# RPS6KA1, non-specific serine/threonine protein kinase in Macaca fascicularis

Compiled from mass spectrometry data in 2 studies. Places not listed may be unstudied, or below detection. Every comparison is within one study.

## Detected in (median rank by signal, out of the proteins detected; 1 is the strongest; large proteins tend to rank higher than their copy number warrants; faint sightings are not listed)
• spinal cord: no. 2000 of 5200 (1 study)
• cerebral cortex: no. 2700 of 5300 (1 study)
• liver: no. 3000 of 4300 (1 study)